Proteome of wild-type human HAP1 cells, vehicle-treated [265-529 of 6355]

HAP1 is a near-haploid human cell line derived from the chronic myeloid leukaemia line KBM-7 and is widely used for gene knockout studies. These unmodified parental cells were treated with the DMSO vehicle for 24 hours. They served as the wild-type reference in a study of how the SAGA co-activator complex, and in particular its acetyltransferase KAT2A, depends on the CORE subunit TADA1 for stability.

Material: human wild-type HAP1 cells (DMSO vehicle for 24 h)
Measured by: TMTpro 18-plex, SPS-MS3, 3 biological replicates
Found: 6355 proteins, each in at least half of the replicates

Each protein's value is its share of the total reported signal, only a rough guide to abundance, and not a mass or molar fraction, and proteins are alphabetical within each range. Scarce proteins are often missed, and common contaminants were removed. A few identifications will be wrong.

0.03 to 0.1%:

| symbol | accession | protein |
| --- | --- | --- |
| ABCE1 | P61221 | ATP-binding cassette sub-family E member 1 |
| ABCF1 | Q8NE71 | ATP-binding cassette sub-family F member 1 |
| ABCF2 | Q9UG63 | ATP-binding cassette sub-family F member 2 |
| ACAT1 | P24752 | Acetyl-CoA acetyltransferase, mitochondrial |
| ACIN1 | Q9UKV3 | Apoptotic chromatin condensation inducer in the nucleus |
| ACO1 | P21399 | Cytoplasmic aconitate hydratase |
| ACO2 | Q99798 | Aconitate hydratase, mitochondrial |
| ACTN1 | P12814 | Alpha-actinin-1 |
| ACTN4 | O43707 | Alpha-actinin-4 |
| ADAR | P55265 | Double-stranded RNA-specific adenosine deaminase |
| ADH5 | P11766 | Alcohol dehydrogenase class-3 |
| ADSL | P30566 | Adenylosuccinate lyase |
| AHCTF1 | Q8WYP5 | Protein ELYS |
| AIFM1 | O95831 | Apoptosis-inducing factor 1, mitochondrial |
| AK2 | P54819 | Adenylate kinase 2, mitochondrial |
| ALDH18A1 | P54886 | Delta-1-pyrroline-5-carboxylate synthase |
| ANXA5 | P08758 | Annexin A5 |
| ANXA6 | P08133 | Annexin A6 |
| AP3B1 | O00203 | AP-3 complex subunit beta-1 |
| AP3D1 | O14617 | AP-3 complex subunit delta-1 |
| API5 | Q9BZZ5 | Apoptosis inhibitor 5 |
| ARCN1 | P48444 | Coatomer subunit delta |
| ARPC2 | O15144 | Actin-related protein 2/3 complex subunit 2 |
| ATP1A1 | P05023 | Sodium/potassium-transporting ATPase subunit alpha-1 |
| ATP5F1C | P36542 | ATP synthase F(1) complex subunit gamma, mitochondrial |
| ATP5PB | P24539 | ATP synthase peripheral stalk subunit b, mitochondrial |
| ATP5PD | O75947 | ATP synthase peripheral stalk subunit d, mitochondrial |
| ATXN10 | Q9UBB4 | Ataxin-10 |
| BASP1 | P80723 | Brain acid soluble protein 1 |
| BCLAF1 | Q9NYF8 | Bcl-2-associated transcription factor 1 |
| BTF3 | P20290 | Transcription factor BTF3 |
| BZW1 | Q7L1Q6 | eIF5-mimic protein 2 |
| BZW2 | Q9Y6E2 | eIF5-mimic protein 1 |
| CAP1 | Q01518 | Adenylyl cyclase-associated protein 1 |
| CAPRIN1 | Q14444 | Caprin-1 |
| CARS1 | P49589 | Cysteine--tRNA ligase, cytoplasmic |
| CCAR2 | Q8N163 | Cell cycle and apoptosis regulator protein 2 |
| CEBPZ | Q03701 | CCAAT/enhancer-binding protein zeta |
| CENPF | P49454 | Centromere protein F |
| CKAP4 | Q07065 | Cytoskeleton-associated protein 4 |
| CLPX | O76031 | ATP-dependent clpX-like chaperone, mitochondrial |
| CLUH | O75153 | Clustered mitochondria protein homolog |
| CNDP2 | Q96KP4 | Cytosolic non-specific dipeptidase |
| COPB2 | P35606 | Coatomer subunit beta' |
| COPG1 | Q9Y678 | Coatomer subunit gamma-1 |
| CS | O75390 | Citrate synthase, mitochondrial |
| CUL1 | Q13616 | Cullin-1 |
| CUL3 | Q13618 | Cullin-3 |
| DARS1 | P14868 | Aspartate--tRNA ligase, cytoplasmic |
| DDX17 | Q92841 | Probable ATP-dependent RNA helicase DDX17 |
| DDX19A/DDX19B | Q9NUU7 | ATP-dependent RNA helicase DDX19A |
| DDX23 | Q9BUQ8 | Probable ATP-dependent RNA helicase DDX23 |
| DDX24 | Q9GZR7 | ATP-dependent RNA helicase DDX24 |
| DDX3X/DDX3Y | O00571 | ATP-dependent RNA helicase DDX3X |
| DDX46 | Q7L014 | Probable ATP-dependent RNA helicase DDX46 |
| DDX6 | P26196 | Probable ATP-dependent RNA helicase DDX6 |
| DHX29 | Q7Z478 | ATP-dependent RNA helicase DHX29 |
| DHX30 | Q7L2E3 | ATP-dependent RNA helicase DHX30 |
| DIS3 | Q9Y2L1 | Exosome complex exonuclease RRP44 |
| DLAT | P10515 | Dihydrolipoyllysine-residue acetyltransferase component of pyruvate dehydrogenase complex, mitochondrial |
| DNAJA1 | P31689 | DnaJ homolog subfamily A member 1 |
| DNAJA2 | O60884 | DnaJ homolog subfamily A member 2 |
| DNAJC7 | Q99615 | DnaJ homolog subfamily C member 7 |
| DNMT1 | P26358 | DNA (cytosine-5)-methyltransferase 1 |
| DPYSL2 | Q16555 | Dihydropyrimidinase-related protein 2 |
| EEF1A2 | Q05639 | Elongation factor 1-alpha 2 |
| EEF1D | P29692 | Elongation factor 1-delta |
| EIF2A | Q9BY44 | Eukaryotic translation initiation factor 2A |
| EIF2S1 | P05198 | Eukaryotic translation initiation factor 2 subunit 1 |
| EIF2S3/EIF2S3B | P41091 | Eukaryotic translation initiation factor 2 subunit 3 |
| EIF3B | P55884 | Eukaryotic translation initiation factor 3 subunit B |
| EIF3C/EIF3CL | Q99613 | Eukaryotic translation initiation factor 3 subunit C |
| EIF3D | O15371 | Eukaryotic translation initiation factor 3 subunit D |
| EIF3H | O15372 | Eukaryotic translation initiation factor 3 subunit H |
| EIF3L | Q9Y262 | Eukaryotic translation initiation factor 3 subunit L |
| EIF4A1 | P60842 | Eukaryotic initiation factor 4A-I |
| EIF4A3 | P38919 | Eukaryotic initiation factor 4A-III |
| EIF4B | P23588 | Eukaryotic translation initiation factor 4B |
| EIF5 | P55010 | Eukaryotic translation initiation factor 5 |
| EIF5A | P63241 | Eukaryotic translation initiation factor 5A-1 |
| ETF1 | P62495 | Eukaryotic peptide chain release factor subunit 1 |
| ETFA | P13804 | Electron transfer flavoprotein subunit alpha, mitochondrial |
| ETFB | P38117 | Electron transfer flavoprotein subunit beta |
| EXOSC10 | Q01780 | Exosome complex component 10 |
| EZR | P15311 | Ezrin |
| FARSB | Q9NSD9 | Phenylalanine--tRNA ligase beta subunit |
| FBL | P22087 | rRNA 2'-O-methyltransferase fibrillarin |
| GEMIN5 | Q8TEQ6 | Gem-associated protein 5 |
| GLO1 | Q04760 | Lactoylglutathione lyase |
| GLOD4 | Q9HC38 | Glyoxalase domain-containing protein 4 |
| GNL3 | Q9BVP2 | Guanine nucleotide-binding protein-like 3 |
| GOT1 | P17174 | Aspartate aminotransferase, cytoplasmic |
| GOT2 | P00505 | Aspartate aminotransferase, mitochondrial |
| GTF3C1 | Q12789 | General transcription factor 3C polypeptide 1 |
| GTPBP4 | Q9BZE4 | GTP-binding protein 4 |
| H1-2 | P16403 | Histone H1.2 |
| HADHB | P55084 | Trifunctional enzyme subunit beta, mitochondrial |
| HCFC1 | P51610 | Host cell factor 1 |
| HDGF | P51858 | Hepatoma-derived growth factor |
| HK1 | P19367 | Hexokinase-1 |
| HK2 | P52789 | Hexokinase-2 |
| HMMR | O75330 | Hyaluronan mediated motility receptor |
| HNRNPA0 | Q13151 | Heterogeneous nuclear ribonucleoprotein A0 |
| HNRNPAB | Q99729 | Heterogeneous nuclear ribonucleoprotein A/B |
| HNRNPDL | O14979 | Heterogeneous nuclear ribonucleoprotein D-like |
| HNRNPF | P52597 | Heterogeneous nuclear ribonucleoprotein F |
| HNRNPL | P14866 | Heterogeneous nuclear ribonucleoprotein L |
| HNRNPR | O43390 | Heterogeneous nuclear ribonucleoprotein R |
| HNRNPUL1 | Q9BUJ2 | Heterogeneous nuclear ribonucleoprotein U-like protein 1 |
| HNRNPUL2 | Q1KMD3 | Heterogeneous nuclear ribonucleoprotein U-like protein 2 |
| HSD17B4 | P51659 | Peroxisomal multifunctional enzyme type 2 |
| HSPA1B/HSPA1A | P0DMV9 | Heat shock 70 kDa protein 1B |
| IDH1 | O75874 | Isocitrate dehydrogenase [NADP] cytoplasmic |
| IGF2BP3 | O00425 | Insulin-like growth factor 2 mRNA-binding protein 3 |
| IPO4 | Q8TEX9 | Importin-4 |
| IPO7 | O95373 | Importin-7 |
| KHSRP | Q92945 | Far upstream element-binding protein 2 |
| KIF11 | P52732 | Kinesin-like protein KIF11 |
| KIF4A | O95239 | Chromosome-associated kinesin KIF4A |
| KPNA2 | P52292 | Importin subunit alpha-1 |
| LARP1 | Q6PKG0 | La-related protein 1 |
| LMNB2 | Q03252 | Lamin-B2 |
| LONP1 | P36776 | Lon protease homolog, mitochondrial |
| LRRC40 | Q9H9A6 | Leucine-rich repeat-containing protein 40 |
| LRRC59 | Q96AG4 | Leucine-rich repeat-containing protein 59 |
| LTA4H | P09960 | Leukotriene A-4 hydrolase |
| MAPRE1 | Q15691 | Microtubule-associated protein RP/EB family member 1 |
| MAT2A | P31153 | S-adenosylmethionine synthase isoform type-2 |
| MCM7 | P33993 | DNA replication licensing factor MCM7 |
| MDC1 | Q14676 | Mediator of DNA damage checkpoint protein 1 |
| MDH1 | P40925 | Malate dehydrogenase, cytoplasmic |
| MSH2 | P43246 | DNA mismatch repair protein Msh2 |
| MSN | P26038 | Moesin |
| MTHFD1L | Q6UB35 | Monofunctional C1-tetrahydrofolate synthase, mitochondrial |
| NAA15 | Q9BXJ9 | N-alpha-acetyltransferase 15, NatA auxiliary subunit |
| NAP1L1 | P55209 | Nucleosome assembly protein 1-like 1 |
| NARS1 | O43776 | Asparagine--tRNA ligase, cytoplasmic |
| NCAPG | Q9BPX3 | Condensin complex subunit 3 |
| NCKAP1 | Q9Y2A7 | Nck-associated protein 1 |
| NOP56 | O00567 | Nucleolar protein 56 |
| NRDC | O43847 | Nardilysin |
| NSUN2 | Q08J23 | RNA cytosine C(5)-methyltransferase NSUN2 |
| NUP133 | Q8WUM0 | Nuclear pore complex protein Nup133 |
| NUP155 | O75694 | Nuclear pore complex protein Nup155 |
| NUP210 | Q8TEM1 | Nuclear pore membrane glycoprotein 210 |
| NUP214 | P35658 | Nuclear pore complex protein Nup214 |
| NUP98 | P52948 | Nuclear pore complex protein Nup98-Nup96 |
| OLA1 | Q9NTK5 | Obg-like ATPase 1 |
| OPA1 | O60313 | Dynamin-like GTPase OPA1, mitochondrial |
| PARK7 | Q99497 | Parkinson disease protein 7 |
| PDS5A | Q29RF7 | Sister chromatid cohesion protein PDS5 homolog A |
| PFKP | Q01813 | ATP-dependent 6-phosphofructokinase, platelet type |
| PGD | P52209 | 6-phosphogluconate dehydrogenase, decarboxylating |
| PGM2 | Q96G03 | Phosphopentomutase |
| PHB1 | P35232 | Prohibitin 1 |
| PHGDH | O43175 | D-3-phosphoglycerate dehydrogenase |
| PNN | Q9H307 | Pinin |
| PNPT1 | Q8TCS8 | Polyribonucleotide nucleotidyltransferase 1, mitochondrial |
| POLR2A | P24928 | DNA-directed RNA polymerase II subunit RPB1 |
| PPID | Q08752 | Peptidyl-prolyl cis-trans isomerase D |
| PPM1G | O15355 | Protein phosphatase 1G |
| PRDX2 | P32119 | Peroxiredoxin-2 |
| PRMT1 | Q99873 | Protein arginine N-methyltransferase 1 |
| PRPF40A | O75400 | Pre-mRNA-processing factor 40 homolog A |
| PRPF6 | O94906 | Pre-mRNA-processing factor 6 |
| PSMA4 | P25789 | Proteasome subunit alpha type-4 |
| PSMC1 | P62191 | 26S proteasome regulatory subunit 4 |
| PSMC2 | P35998 | 26S proteasome regulatory subunit 7 |
| PSMC3 | P17980 | 26S proteasome regulatory subunit 6A |
| PSMC5 | P62195 | 26S proteasome regulatory subunit 8 |
| PSMC6 | P62333 | 26S proteasome regulatory subunit 10B |
| PSMD11 | O00231 | 26S proteasome non-ATPase regulatory subunit 11 |
| PSMD13 | Q9UNM6 | 26S proteasome non-ATPase regulatory subunit 13 |
| PSMD3 | O43242 | 26S proteasome non-ATPase regulatory subunit 3 |
| PSME1 | Q06323 | Proteasome activator complex subunit 1 |
| PTBP1 | P26599 | Polypyrimidine tract-binding protein 1 |
| PUF60 | Q9UHX1 | Poly(U)-binding-splicing factor PUF60 |
| PYGB | P11216 | Glycogen phosphorylase, brain form |
| QARS1 | P47897 | Glutamine--tRNA ligase |
| RAB7A | P51149 | Ras-related protein Rab-7a |
| RAD50 | Q92878 | DNA repair protein RAD50 |
| RAN | P62826 | GTP-binding nuclear protein Ran |
| RANGAP1 | P46060 | Ran GTPase-activating protein 1 |
| RBM14 | Q96PK6 | RNA-binding protein 14 |
| RBM28 | Q9NW13 | RNA-binding protein 28 |
| RCC1 | P18754 | Regulator of chromosome condensation |
| RPA1 | P27694 | Replication protein A 70 kDa DNA-binding subunit |
| RPL11 | P62913 | Large ribosomal subunit protein uL5 |
| RPL13 | P26373 | Large ribosomal subunit protein eL13 |
| RPL13A | P40429 | Large ribosomal subunit protein uL13 |
| RPL15 | P61313 | Large ribosomal subunit protein eL15 |
| RPL18A | Q02543 | Large ribosomal subunit protein eL20 |
| RPL21 | P46778 | Large ribosomal subunit protein eL21 |
| RPL5 | P46777 | Large ribosomal subunit protein uL18 |
| RPL7 | P18124 | Large ribosomal subunit protein uL30 |
| RPL9 | P32969 | Large ribosomal subunit protein uL6 |
| RPLP2 | P05387 | Large ribosomal subunit protein P2 |
| RPN2 | P04844 | Dolichyl-diphosphooligosaccharide--protein glycosyltransferase subunit 2 |
| RPS11 | P62280 | Small ribosomal subunit protein uS17 |
| RPS12 | P25398 | Small ribosomal subunit protein eS12 |
| RPS13 | P62277 | Small ribosomal subunit protein uS15 |
| RPS15 | P62841 | Small ribosomal subunit protein uS19 |
| RPS16 | P62249 | Small ribosomal subunit protein uS9 |
| RPS19 | P39019 | Small ribosomal subunit protein eS19 |
| RPS25 | P62851 | Small ribosomal subunit protein eS25 |
| RPS6 | P62753 | Small ribosomal subunit protein eS6 |
| RPSA/RPSA2 | P08865 | Small ribosomal subunit protein uS2 |
| RRP12 | Q5JTH9 | RRP12-like protein |
| RTCB | Q9Y3I0 | RNA-splicing ligase RtcB homolog |
| RTRAF | Q9Y224 | RNA transcription, translation and transport factor protein |
| SAE1 | Q9UBE0 | SUMO-activating enzyme subunit 1 |
| SAFB | Q15424 | Scaffold attachment factor B1 |
| SART1 | O43290 | U4/U6.U5 tri-snRNP-associated protein 1 |
| SEC31A | O94979 | Protein transport protein Sec31A |
| SERPINH1 | P50454 | Serpin H1 |
| SET/SETSIP | Q01105 | Protein SET |
| SF3A3 | Q12874 | Splicing factor 3A subunit 3 |
| SHMT2 | P34897 | Serine hydroxymethyltransferase, mitochondrial |
| SIN3A | Q96ST3 | Paired amphipathic helix protein Sin3a |
| SKP1 | P63208 | S-phase kinase-associated protein 1 |
| SLC25A3 | Q00325 | Solute carrier family 25 member 3 |
| SLC3A2 | P08195 | Amino acid transporter heavy chain SLC3A2 |
| SMARCA4 | P51532 | SWI/SNF-related matrix-associated actin-dependent regulator of chromatin subfamily A member 4 |
| SMCHD1 | A6NHR9 | Structural maintenance of chromosomes flexible hinge domain-containing protein 1 |
| SON | P18583 | Protein SON |
| SRP54 | P61011 | Signal recognition particle subunit SRP54 |
| SRP72 | O76094 | Signal recognition particle subunit SRP72 |
| SRRM2 | Q9UQ35 | Serine/arginine repetitive matrix protein 2 |
| SRRT | Q9BXP5 | Serrate RNA effector molecule homolog |
| SRSF1 | Q07955 | Serine/arginine-rich splicing factor 1 |
| ST13/ST13P4/ST13P5 | P50502 | Hsc70-interacting protein |
| STMN1 | P16949 | Stathmin |
| STRAP | Q9Y3F4 | Serine-threonine kinase receptor-associated protein |
| SYMPK | Q92797 | Symplekin |
| TALDO1 | P37837 | Transaldolase |
| TBCD | Q9BTW9 | Tubulin-specific chaperone D |
| THRAP3 | Q9Y2W1 | Thyroid hormone receptor-associated protein 3 |
| TOMM70 | O94826 | Mitochondrial import receptor subunit TOM70 |
| TPP2 | P29144 | Tripeptidyl-peptidase 2 |
| TPX2 | Q9ULW0 | Targeting protein for Xklp2 |
| TRAP1 | Q12931 | Heat shock protein 75 kDa, mitochondrial |
| TRIP12 | Q14669 | E3 ubiquitin-protein ligase TRIP12 |
| TUBB | P07437 | Tubulin beta chain |
| TXN | P10599 | Thioredoxin |
| TXNRD1 | Q16881 | Thioredoxin reductase 1, cytoplasmic |
| UBA2 | Q9UBT2 | SUMO-activating enzyme subunit 2 |
| UBE2O | Q9C0C9 | (E3-independent) E2 ubiquitin-conjugating enzyme |
| UBR4 | Q5T4S7 | E3 ubiquitin-protein ligase UBR4 |
| UBTF | P17480 | Nucleolar transcription factor 1 |
| UCHL1 | P09936 | Ubiquitin carboxyl-terminal hydrolase isozyme L1 |
| UGDH | O60701 | UDP-glucose 6-dehydrogenase |
| UGP2 | Q16851 | UTP--glucose-1-phosphate uridylyltransferase |
| UMPS | P11172 | Uridine 5'-monophosphate synthase |
| USP9X/USP9Y | Q93008 | Ubiquitin carboxyl-terminal hydrolase 9X |
| VDAC1 | P21796 | Non-selective voltage-gated ion channel VDAC1 |
| VDAC2 | P45880 | Non-selective voltage-gated ion channel VDAC2 |
| VPS35 | Q96QK1 | Vacuolar protein sorting-associated protein 35 |
| WARS1 | P23381 | Tryptophan--tRNA ligase, cytoplasmic |
| WDHD1 | O75717 | WD repeat and HMG-box DNA-binding protein 1 |
| WDR1 | O75083 | WD repeat-containing protein 1 |
| WDR43 | Q15061 | WD repeat-containing protein 43 |
| XPO5 | Q9HAV4 | Exportin-5 |
| XPOT | O43592 | Exportin-T |
| XRN2 | Q9H0D6 | 5'-3' exoribonuclease 2 |
| YWHAQ | P27348 | 14-3-3 protein theta |